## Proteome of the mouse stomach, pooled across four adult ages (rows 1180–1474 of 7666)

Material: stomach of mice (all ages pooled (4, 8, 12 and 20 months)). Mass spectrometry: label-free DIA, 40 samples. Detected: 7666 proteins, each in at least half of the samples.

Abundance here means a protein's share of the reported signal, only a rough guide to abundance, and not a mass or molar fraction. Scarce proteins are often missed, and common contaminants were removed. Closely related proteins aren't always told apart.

| rank | gene | name | amount (ppm) | detected in |
| --- | --- | --- | --- | --- |
| 1180 | Bpifb1 | BPI fold-containing family B member 1 | 100 | 40/40 |
| 1181 | Pdcd6 | Programmed cell death protein 6 | 100 | 40/40 |
| 1182 | Tpd52l2 | Tumor protein D54 | 100 | 40/40 |
| 1183 | Cobll1 | Cordon-bleu protein-like 1 | 100 | 40/40 |
| 1184 | Rpl22l1 | Ribosomal protein eL22-like 1 | 100 | 40/40 |
| 1185 | Arrb1 | Beta-arrestin-1 | 100 | 40/40 |
| 1186 | Hnrnpr | Heterogeneous nuclear ribonucleoprotein R | 100 | 40/40 |
| 1187 | Srp9 | Signal recognition particle 9 kDa protein | 100 | 40/40 |
| 1188 | Atp2b3 | Calcium-transporting ATPase | 100 | 40/40 |
| 1189 | Fn1 | Fibronectin | 100 | 40/40 |
| 1190 | Pnlip | Pancreatic triacylglycerol lipase | 100 | 39/40 |
| 1191 | Cryz | Quinone oxidoreductase | 100 | 40/40 |
| 1192 | Snx3 | Sorting nexin-3 | 100 | 40/40 |
| 1193 | Fkbp11 | Peptidyl-prolyl cis-trans isomerase FKBP11 | 100 | 40/40 |
| 1194 | Eif3g | Eukaryotic translation initiation factor 3 subunit G | 100 | 40/40 |
| 1195 | Psmd1 | 26S proteasome non-ATPase regulatory subunit 1 | 100 | 40/40 |
| 1196 | Eml1 | Echinoderm microtubule-associated protein-like 1 | 100 | 40/40 |
| 1197 | Ddo | D-aspartate oxidase | 100 | 40/40 |
| 1198 | Itga5 | Integrin alpha-5 | 100 | 40/40 |
| 1199 | Rbp2 | Retinol-binding protein 2 | 100 | 40/40 |
| 1200 | Cbx5 | Chromobox protein homolog 5 | 100 | 40/40 |
| 1201 | Kti12 | Protein KTI12 homolog | 100 | 40/40 |
| 1202 | Prkar1a | cAMP-dependent protein kinase type I-alpha regulatory subunit | 100 | 40/40 |
| 1203 | Sgta | Small glutamine-rich tetratricopeptide repeat-containing protein alpha | 100 | 40/40 |
| 1204 | Map3k3 | Mitogen-activated protein kinase kinase kinase 3 | 100 | 40/40 |
| 1205 | Sec13 | Protein SEC13 homolog | 100 | 40/40 |
| 1206 | Rab27b | Ras-related protein Rab-27B | 100 | 40/40 |
| 1207 | Cat | Catalase | 100 | 40/40 |
| 1208 | Eif4g1 | Eukaryotic translation initiation factor 4 gamma 1 | 100 | 40/40 |
| 1209 | Mars1 | Methionine--tRNA ligase, cytoplasmic | 100 | 40/40 |
| 1210 | Psmc4 | 26S proteasome regulatory subunit 6B | 100 | 40/40 |
| 1211 | Arpc1a | Actin-related protein 2/3 complex subunit 1A | 99 | 40/40 |
| 1212 | Emd | Emerin | 99 | 40/40 |
| 1213 | Tomm22 | Mitochondrial import receptor subunit TOM22 homolog | 99 | 40/40 |
| 1214 | Agl | Glycogen debrancher | 99 | 40/40 |
| 1215 | Psmc6 | 26S proteasome regulatory subunit 10B | 99 | 40/40 |
| 1216 | 2200002D01Rik | RIKEN cDNA 2200002D01 gene | 99 | 40/40 |
| 1217 | Clpp | ATP-dependent Clp protease proteolytic subunit, mitochondrial | 99 | 40/40 |
| 1218 | Sntb1 | Beta-1-syntrophin | 99 | 40/40 |
| 1219 | Abcb6 | ATP-binding cassette sub-family B member 6 | 99 | 40/40 |
| 1220 | Fat1 | FAT atypical cadherin 1 | 99 | 40/40 |
| 1221 | Dhx15 | ATP-dependent RNA helicase DHX15 | 98 | 40/40 |
| 1222 | Ociad2 | OCIA domain-containing protein 2 | 98 | 40/40 |
| 1223 | Casp6 | Caspase-6 | 98 | 40/40 |
| 1224 | Sntb2 | Beta-2-syntrophin | 98 | 40/40 |
| 1225 | Slc12a2 | Solute carrier family 12 member 2 | 98 | 40/40 |
| 1226 | Krt7 | Keratin, type II cytoskeletal 7 | 98 | 40/40 |
| 1227 | Pgm1 | Phosphoglucomutase-1 | 98 | 40/40 |
| 1228 | Pycr3 | Pyrroline-5-carboxylate reductase 3 | 98 | 40/40 |
| 1229 | Lsm4 | U6 snRNA-associated Sm-like protein LSm4 | 98 | 40/40 |
| 1230 | Ppa2 | Inorganic pyrophosphatase 2, mitochondrial | 98 | 40/40 |
| 1231 | Ctsc | Dipeptidyl peptidase 1 | 97 | 40/40 |
| 1232 | Csnk2b | Casein kinase II subunit beta | 97 | 40/40 |
| 1233 | Mrpl12 | Large ribosomal subunit protein bL12m | 97 | 40/40 |
| 1234 | Hdac1 | Histone deacetylase 1 | 97 | 40/40 |
| 1235 | Bcam | Basal cell adhesion molecule | 97 | 40/40 |
| 1236 | Eps8l2 | Epidermal growth factor receptor kinase substrate 8-like protein 2 | 97 | 40/40 |
| 1237 | Ckap4 | Cytoskeleton-associated protein 4 | 97 | 40/40 |
| 1238 | Dnm2 | Dynamin-2 | 97 | 40/40 |
| 1239 | M6pr | Cation-dependent mannose-6-phosphate receptor | 97 | 40/40 |
| 1240 | Nucb2 | Nucleobindin-2 | 97 | 40/40 |
| 1241 | Psmc3 | 26S proteasome regulatory subunit 6A | 97 | 40/40 |
| 1242 | Napa | Alpha-soluble NSF attachment protein | 96 | 40/40 |
| 1243 | Dpp3 | Dipeptidyl peptidase 3 | 96 | 40/40 |
| 1244 | Ppm1a | Protein phosphatase 1A | 96 | 40/40 |
| 1245 | Usp14 | Ubiquitin carboxyl-terminal hydrolase 14 | 96 | 40/40 |
| 1246 | Pgrmc2 | Membrane-associated progesterone receptor component 2 | 96 | 40/40 |
| 1247 | Sec62 | Translocation protein SEC62 | 96 | 40/40 |
| 1248 | Marcks | Myristoylated alanine-rich C-kinase substrate | 96 | 40/40 |
| 1249 | Elob | Elongin-B | 96 | 40/40 |
| 1250 | Acy1 | Aminoacylase-1 | 95 | 40/40 |
| 1251 | Ube2v1 | Ubiquitin-conjugating enzyme E2 variant 1 | 95 | 40/40 |
| 1252 | Mavs | Mitochondrial antiviral-signaling protein | 95 | 40/40 |
| 1253 | Rbm39 | RNA-binding protein 39 | 95 | 40/40 |
| 1254 | Gcdh | Glutaryl-CoA dehydrogenase, mitochondrial | 95 | 40/40 |
| 1255 | Tmed7 | Transmembrane p24-trafficking protein 7 | 95 | 40/40 |
| 1256 | Fam98b | Protein FAM98B | 95 | 40/40 |
| 1257 | Npc2 | NPC intracellular cholesterol transporter 2 | 95 | 40/40 |
| 1258 | Mtx2 | Metaxin-2 | 95 | 40/40 |
| 1259 | Sdhd | Succinate dehydrogenase [ubiquinone] cytochrome b small subunit, mitochondrial | 95 | 40/40 |
| 1260 | Hnrnpul2 | Heterogeneous nuclear ribonucleoprotein U-like protein 2 | 95 | 40/40 |
| 1261 | Ywhah | 14-3-3 protein eta | 94 | 40/40 |
| 1262 | Yars | Tyrosine--tRNA ligase | 94 | 40/40 |
| 1263 | Hsph1 | Heat shock protein 105 kDa | 94 | 40/40 |
| 1264 | P4ha1 | Prolyl 4-hydroxylase subunit alpha-1 | 94 | 40/40 |
| 1265 | Tomm70 | Mitochondrial import receptor subunit TOM70 | 94 | 40/40 |
| 1266 | Pnp | Purine nucleoside phosphorylase | 94 | 40/40 |
| 1267 | Sumo3 | Small ubiquitin-related modifier 3 | 94 | 40/40 |
| 1268 | Psme1 | Proteasome activator complex subunit 1 | 94 | 40/40 |
| 1269 | H1-3 | Histone H1.3 | 94 | 40/40 |
| 1270 | Pgp | Glycerol-3-phosphate phosphatase | 94 | 40/40 |
| 1271 | Plpbp | Pyridoxal phosphate homeostasis protein | 94 | 40/40 |
| 1272 | Psmd13 | 26S proteasome non-ATPase regulatory subunit 13 | 94 | 40/40 |
| 1273 | Apoh | Beta-2-glycoprotein 1 | 94 | 40/40 |
| 1274 | Psapl1 | Proactivator polypeptide-like 1 | 94 | 40/40 |
| 1275 | Psma3 | Proteasome subunit alpha type-3 | 94 | 40/40 |
| 1276 | Nucb1 | Nucleobindin-1 | 94 | 40/40 |
| 1277 | Gpx2 | Glutathione peroxidase 2 | 93 | 40/40 |
| 1278 | Mtap | S-methyl-5'-thioadenosine phosphorylase | 93 | 40/40 |
| 1279 | Erh | Enhancer of rudimentary homolog | 93 | 40/40 |
| 1280 | Tmx3 | Protein disulfide-isomerase TMX3 | 93 | 40/40 |
| 1281 | Lgals3 | Galectin-3 | 93 | 40/40 |
| 1282 | Npepps | Puromycin-sensitive aminopeptidase | 93 | 40/40 |
| 1283 | Coq9 | Ubiquinone biosynthesis protein COQ9, mitochondrial | 93 | 40/40 |
| 1284 | Ctps2 | CTP synthase 2 | 92 | 40/40 |
| 1285 | Gc | Vitamin D-binding protein | 92 | 40/40 |
| 1286 | Tars1 | Threonine--tRNA ligase 1, cytoplasmic | 92 | 40/40 |
| 1287 | Ppp1ca | Serine/threonine-protein phosphatase PP1-alpha catalytic subunit | 92 | 40/40 |
| 1288 | Ap2b1 | AP-2 complex subunit beta | 92 | 40/40 |
| 1289 | Sec11c | Signal peptidase complex catalytic subunit SEC11C | 92 | 40/40 |
| 1290 | Ipo5 | Importin-5 | 92 | 40/40 |
| 1291 | Pik3c2g | Phosphatidylinositol 3-kinase C2 domain-containing subunit gamma | 92 | 40/40 |
| 1292 | Cd36 | Platelet glycoprotein 4 | 92 | 40/40 |
| 1293 | Glod5 | Glyoxalase domain-containing protein 5 | 92 | 40/40 |
| 1294 | Hsd17b4 | Peroxisomal multifunctional enzyme type 2 | 92 | 40/40 |
| 1295 | Nsf | Vesicle-fusing ATPase | 92 | 40/40 |
| 1296 | Lypla2 | Acyl-protein thioesterase 2 | 92 | 40/40 |
| 1297 | Nit1 | Deaminated glutathione amidase | 91 | 40/40 |
| 1298 | Metap2 | Methionine aminopeptidase 2 | 91 | 40/40 |
| 1299 | Pcyt1a | Choline-phosphate cytidylyltransferase A | 91 | 40/40 |
| 1300 | Thop1 | Thimet oligopeptidase | 91 | 40/40 |
| 1301 | Mgst1 | Microsomal glutathione S-transferase 1 | 91 | 40/40 |
| 1302 | Psmc5 | 26S proteasome regulatory subunit 8 | 91 | 40/40 |
| 1303 | Tmed5 | Transmembrane emp24 domain-containing protein 5 | 91 | 40/40 |
| 1304 | Pafah1b2 | Platelet-activating factor acetylhydrolase IB subunit alpha2 | 91 | 40/40 |
| 1305 | Ppp1r12c | Protein phosphatase 1 regulatory subunit 12C | 91 | 40/40 |
| 1306 | Cryab | Alpha-crystallin B chain | 90 | 40/40 |
| 1307 | Btf3 | Transcription factor BTF3 | 90 | 40/40 |
| 1308 | Ly6g6c | Lymphocyte antigen 6 complex locus protein G6c | 90 | 40/40 |
| 1309 | Eif3k | Eukaryotic translation initiation factor 3 subunit K | 90 | 40/40 |
| 1310 | Abcf1 | ATP-binding cassette sub-family F member 1 | 90 | 40/40 |
| 1311 | Tnxb | Tenascin XB | 90 | 40/40 |
| 1312 | Akr1c19 | Aldo-keto reductase family 1, member C19 | 90 | 40/40 |
| 1313 | Dbnl | Drebrin-like protein | 90 | 40/40 |
| 1314 | Dsp | Desmoplakin | 89 | 40/40 |
| 1315 | Ear6 | Ear6 protein | 89 | 40/40 |
| 1316 | Entpd2 | Ectonucleoside triphosphate diphosphohydrolase 2 | 89 | 40/40 |
| 1317 | Eno3 | Beta-enolase | 89 | 40/40 |
| 1318 | Pttg1ip | Pituitary tumor-transforming gene 1 protein-interacting protein | 89 | 40/40 |
| 1319 | Ube2l3 | Ubiquitin-conjugating enzyme E2 L3 | 89 | 40/40 |
| 1320 | Rab11fip2 | Rab11 family-interacting protein 2 | 88 | 40/40 |
| 1321 | Tpsb2 | Tryptase beta-2 | 88 | 40/40 |
| 1322 | Ech1 | Delta(3,5)-Delta(2,4)-dienoyl-CoA isomerase, mitochondrial | 88 | 40/40 |
| 1323 | Kif5b | Kinesin-1 heavy chain | 88 | 40/40 |
| 1324 | Dnajc3 | DnaJ homolog subfamily C member 3 | 88 | 40/40 |
| 1325 | Rbbp7 | Histone-binding protein RBBP7 | 88 | 40/40 |
| 1326 | Tinagl1 | Tubulointerstitial nephritis antigen-like | 88 | 40/40 |
| 1327 | Eif2s2 | Eukaryotic translation initiation factor 2 subunit 2 | 88 | 40/40 |
| 1328 | Adi1 | Acireductone dioxygenase | 87 | 40/40 |
| 1329 | Asph | Aspartyl/asparaginyl beta-hydroxylase | 87 | 40/40 |
| 1330 | Sf1 | Splicing factor 1 | 87 | 40/40 |
| 1331 | Comtd1 | Catechol O-methyltransferase domain-containing protein 1 | 87 | 40/40 |
| 1332 | Ap2a1 | AP-2 complex subunit alpha-1 | 87 | 40/40 |
| 1333 | Tmem205 | Transmembrane protein 205 | 87 | 40/40 |
| 1334 | Hip1r | Huntingtin-interacting protein 1-related protein | 87 | 40/40 |
| 1335 | Sec24c | Sec24-related gene family, member C (S. cerevisiae) | 87 | 40/40 |
| 1336 | Fus | RNA-binding protein FUS | 87 | 40/40 |
| 1337 | Eif4e | Eukaryotic translation initiation factor 4E | 87 | 40/40 |
| 1338 | Tm9sf4 | Transmembrane 9 superfamily member 4 | 87 | 40/40 |
| 1339 | Vapb | Vesicle-associated membrane protein-associated protein B | 87 | 40/40 |
| 1340 | Tollip | Toll-interacting protein | 86 | 40/40 |
| 1341 | Xdh | Xanthine dehydrogenase/oxidase | 86 | 40/40 |
| 1342 | Pdcd10 | Programmed cell death protein 10 | 86 | 40/40 |
| 1343 | Tmem109 | Voltage-gated monoatomic cation channel TMEM109 | 86 | 40/40 |
| 1344 | Lsm8 | U6 snRNA-associated Sm-like protein LSm8 | 86 | 40/40 |
| 1345 | Api5 | Apoptosis inhibitor 5 | 86 | 40/40 |
| 1346 | Srm | Spermidine synthase | 86 | 40/40 |
| 1347 | Arfip1 | Arfaptin-1 | 86 | 40/40 |
| 1348 | Apex1 | DNA repair nuclease/redox regulator APEX1 | 85 | 40/40 |
| 1349 | Gorasp2 | Golgi reassembly-stacking protein 2 | 85 | 40/40 |
| 1350 | Scarb2 | Lysosome membrane protein 2 | 85 | 40/40 |
| 1351 | Stx7 | Syntaxin-7 | 85 | 40/40 |
| 1352 | Vps29 | Vacuolar protein sorting-associated protein 29 | 85 | 40/40 |
| 1353 | Hp1bp3 | Heterochromatin protein 1-binding protein 3 | 85 | 40/40 |
| 1354 | Ufc1 | Ubiquitin-fold modifier-conjugating enzyme 1 | 85 | 40/40 |
| 1355 | Pck2 | Phosphoenolpyruvate carboxykinase [GTP], mitochondrial | 85 | 40/40 |
| 1356 | Mapre1 | Microtubule-associated protein RP/EB family member 1 | 85 | 40/40 |
| 1357 | Fabp2 | Fatty acid-binding protein, intestinal | 85 | 40/40 |
| 1358 | Apeh | Acylamino-acid-releasing enzyme | 85 | 40/40 |
| 1359 | RTRAF | RNA transcription, translation and transport factor protein | 85 | 40/40 |
| 1360 | Ube2i | SUMO-conjugating enzyme UBC9 | 84 | 40/40 |
| 1361 | Hars1 | Histidine--tRNA ligase, cytoplasmic | 84 | 40/40 |
| 1362 | Mup18/Mup6/Mup11 | Major urinary protein 18 | 84 | 40/40 |
| 1363 | Sult1d1 | Sulfotransferase 1 family member D1 | 84 | 40/40 |
| 1364 | Uggt1 | UDP-glucose:glycoprotein glucosyltransferase 1 | 84 | 40/40 |
| 1365 | Hmgcs1 | Hydroxymethylglutaryl-CoA synthase, cytoplasmic | 84 | 40/40 |
| 1366 | Dennd1b | DENN domain-containing protein 1B | 84 | 40/40 |
| 1367 | Eloc | Elongin-C | 84 | 40/40 |
| 1368 | Purb | Transcriptional regulator protein Pur-beta | 84 | 40/40 |
| 1369 | Lyn | Tyrosine-protein kinase Lyn | 84 | 40/40 |
| 1370 | Nedd4 | E3 ubiquitin-protein ligase NEDD4 | 84 | 40/40 |
| 1371 | Ptgis | Prostacyclin synthase | 83 | 40/40 |
| 1372 | Cpt1a | Carnitine O-palmitoyltransferase 1, liver isoform | 83 | 40/40 |
| 1373 | Rps6ka1 | Ribosomal protein S6 kinase alpha-1 | 83 | 40/40 |
| 1374 | Dnm1l | Dynamin-1-like protein | 83 | 40/40 |
| 1375 | Mgll | Monoglyceride lipase | 83 | 40/40 |
| 1376 | Ap1g1 | AP-1 complex subunit gamma-1 | 83 | 40/40 |
| 1377 | Dmgdh | Dimethylglycine dehydrogenase, mitochondrial | 83 | 36/40 |
| 1378 | Qars1 | Glutamine--tRNA ligase | 83 | 40/40 |
| 1379 | Mogs | Mannosyl-oligosaccharide glucosidase | 83 | 40/40 |
| 1380 | Kctd12 | BTB/POZ domain-containing protein KCTD12 | 83 | 40/40 |
| 1381 | Acot7 | Cytosolic acyl coenzyme A thioester hydrolase | 83 | 40/40 |
| 1382 | L2hgdh | L-2-hydroxyglutarate dehydrogenase, mitochondrial | 83 | 40/40 |
| 1383 | Hagh | Hydroxyacylglutathione hydrolase, mitochondrial | 83 | 40/40 |
| 1384 | Hdhd5 | Haloacid dehalogenase-like hydrolase domain-containing 5 | 83 | 40/40 |
| 1385 | Tmx2 | Thioredoxin-related transmembrane protein 2 | 83 | 40/40 |
| 1386 | Uap1l1 | UDP-N-acetylhexosamine pyrophosphorylase-like protein 1 | 83 | 40/40 |
| 1387 | Ppt1 | Palmitoyl-protein thioesterase 1 | 83 | 40/40 |
| 1388 | Engase | Cytosolic endo-beta-N-acetylglucosaminidase | 82 | 40/40 |
| 1389 | Grn | Progranulin | 82 | 40/40 |
| 1390 | Mapk3 | Mitogen-activated protein kinase 3 | 82 | 40/40 |
| 1391 | Chga | Chromogranin-A | 82 | 40/40 |
| 1392 | Psmb5 | Proteasome subunit beta type-5 | 82 | 40/40 |
| 1393 | Ssb | Lupus La protein homolog | 82 | 40/40 |
| 1394 | Msrb3 | Methionine-R-sulfoxide reductase B3, mitochondrial | 81 | 40/40 |
| 1395 | 2210010C04Rik | RIKEN cDNA 2210010C04 gene | 81 | 36/40 |
| 1396 | Slk | STE20-like serine/threonine-protein kinase | 81 | 40/40 |
| 1397 | Adpgk | ADP-dependent glucokinase | 81 | 40/40 |
| 1398 | Timm50 | Mitochondrial import inner membrane translocase subunit TIM50 | 81 | 40/40 |
| 1399 | Psmb3 | Proteasome subunit beta type-3 | 81 | 40/40 |
| 1400 | Dnm3 | Dynamin-3 | 81 | 40/40 |
| 1401 | Blvra | Biliverdin reductase A | 81 | 40/40 |
| 1402 | Lama2 | Laminin subunit alpha-2 | 81 | 40/40 |
| 1403 | Eftud2 | 116 kDa U5 small nuclear ribonucleoprotein component | 81 | 40/40 |
| 1404 | Ranbp1 | Ran-specific GTPase-activating protein | 80 | 40/40 |
| 1405 | Pfn2 | Profilin-2 | 80 | 40/40 |
| 1406 | Pcp4 | Calmodulin regulator protein PCP4 | 80 | 40/40 |
| 1407 | Cdh13 | Cadherin-13 | 80 | 40/40 |
| 1408 | Macf1 | Microtubule-actin cross-linking factor 1, isoforms 1/2/3/4 | 80 | 40/40 |
| 1409 | Cobl | Protein cordon-bleu | 80 | 40/40 |
| 1410 | Alcam | CD166 antigen | 80 | 40/40 |
| 1411 | Tes | Testin | 79 | 40/40 |
| 1412 | Esyt1 | Extended synaptotagmin-1 | 79 | 40/40 |
| 1413 | Atp6v0d1 | V-type proton ATPase subunit d 1 | 79 | 40/40 |
| 1414 | Ldhd | Probable D-lactate dehydrogenase, mitochondrial | 79 | 40/40 |
| 1415 | Dglucy | D-glutamate cyclase, mitochondrial | 79 | 40/40 |
| 1416 | Atp2a3 | Sarcoplasmic/endoplasmic reticulum calcium ATPase 3 | 79 | 40/40 |
| 1417 | Gart | Trifunctional purine biosynthetic protein adenosine-3 | 79 | 40/40 |
| 1418 | Cpox | Oxygen-dependent coproporphyrinogen-III oxidase, mitochondrial | 79 | 40/40 |
| 1419 | Psmd5 | 26S proteasome non-ATPase regulatory subunit 5 | 79 | 40/40 |
| 1420 | Coq8a | Atypical kinase COQ8A, mitochondrial | 79 | 40/40 |
| 1421 | QNG1 | Queuosine 5'-phosphate N-glycosylase/hydrolase | 79 | 40/40 |
| 1422 | Gkn3 | Gastrokine-3 | 79 | 40/40 |
| 1423 | Glipr2 | Golgi-associated plant pathogenesis-related protein 1 | 79 | 40/40 |
| 1424 | Sbds | Ribosome maturation protein SBDS | 79 | 40/40 |
| 1425 | Stat1 | Signal transducer and activator of transcription 1 | 79 | 40/40 |
| 1426 | Alyref | THO complex subunit 4 | 79 | 40/40 |
| 1427 | Ddb1 | DNA damage-binding protein 1 | 79 | 40/40 |
| 1428 | Mecp2 | Methyl-CpG-binding protein 2 | 79 | 40/40 |
| 1429 | Ero1a | ERO1-like protein alpha | 78 | 40/40 |
| 1430 | Rps27l | Small ribosomal subunit protein eS27-like | 78 | 40/40 |
| 1431 | Glb1 | Beta-galactosidase | 78 | 40/40 |
| 1432 | Pcp4l1 | Purkinje cell protein 4-like protein 1 | 78 | 40/40 |
| 1433 | Luc7l2 | Putative RNA-binding protein Luc7-like 2 | 78 | 40/40 |
| 1434 | Vill | Villin-like protein | 78 | 40/40 |
| 1435 | Xpnpep1 | Xaa-Pro aminopeptidase 1 | 78 | 40/40 |
| 1436 | Ndufv3 | Complex I-9kD | 78 | 40/40 |
| 1437 | Pfdn2 | Prefoldin subunit 2 | 78 | 40/40 |
| 1438 | Sgcb | Beta-sarcoglycan | 78 | 40/40 |
| 1439 | Serpinb5 | Serpin B5 | 78 | 40/40 |
| 1440 | Hras | GTPase HRas | 78 | 40/40 |
| 1441 | Dnaja3 | DnaJ homolog subfamily A member 3, mitochondrial | 78 | 40/40 |
| 1442 | Mapk14 | Mitogen-activated protein kinase 14 | 78 | 40/40 |
| 1443 | Csde1 | Cold shock domain-containing protein E1 | 78 | 40/40 |
| 1444 | Slc25a20 | Mitochondrial carnitine/acylcarnitine carrier protein | 78 | 40/40 |
| 1445 | Erlin1 | Erlin-1 | 78 | 40/40 |
| 1446 | Crat | Carnitine O-acetyltransferase | 78 | 40/40 |
| 1447 | Hspb6 | Heat shock protein beta-6 | 78 | 40/40 |
| 1448 | Trim28 | Transcription intermediary factor 1-beta | 77 | 40/40 |
| 1449 | Psmd9 | 26S proteasome non-ATPase regulatory subunit 9 | 77 | 40/40 |
| 1450 | Clip1 | CAP-Gly domain-containing linker protein 1 | 77 | 40/40 |
| 1451 | Otub1 | Ubiquitin thioesterase OTUB1 | 77 | 40/40 |
| 1452 | Shmt2 | Serine hydroxymethyltransferase, mitochondrial | 77 | 40/40 |
| 1453 | Psme2 | Proteasome activator complex subunit 2 | 77 | 40/40 |
| 1454 | Myg1 | MYG1 exonuclease | 77 | 40/40 |
| 1455 | Acacb | Acetyl-CoA carboxylase 2 | 77 | 40/40 |
| 1456 | Exoc4 | Exocyst complex component 4 | 77 | 40/40 |
| 1457 | Slpi | Antileukoproteinase | 77 | 40/40 |
| 1458 | Snrnp70 | U1 small nuclear ribonucleoprotein 70 kDa | 76 | 40/40 |
| 1459 | Cpe | Carboxypeptidase E | 76 | 40/40 |
| 1460 | Reep5 | Receptor expression-enhancing protein 5 | 76 | 40/40 |
| 1461 | Gga2 | ADP-ribosylation factor-binding protein GGA2 | 76 | 40/40 |
| 1462 | Nudt14 | Uridine diphosphate glucose pyrophosphatase NUDT14 | 76 | 40/40 |
| 1463 | Fbln5 | Fibulin-5 | 76 | 40/40 |
| 1464 | Tmem33 | Transmembrane protein 33 | 76 | 40/40 |
| 1465 | Nsfl1c | NSFL1 cofactor p47 | 76 | 40/40 |
| 1466 | Myo1d | Unconventional myosin-Id | 76 | 40/40 |
| 1467 | Ctsa | Lysosomal protective protein | 76 | 40/40 |
| 1468 | Timm9 | Mitochondrial import inner membrane translocase subunit Tim9 | 76 | 40/40 |
| 1469 | Arl1 | ADP-ribosylation factor-like protein 1 | 76 | 40/40 |
| 1470 | Tomm40 | Mitochondrial import receptor subunit TOM40 homolog | 76 | 40/40 |
| 1471 | Ssbp1 | Single-stranded DNA-binding protein, mitochondrial | 76 | 40/40 |
| 1472 | Dynll2 | Dynein light chain 2, cytoplasmic | 76 | 40/40 |
| 1473 | Itga6 | Integrin alpha-6 | 76 | 40/40 |
| 1474 | Nedd8 | Ubiquitin-like protein NEDD8 | 76 | 40/40 |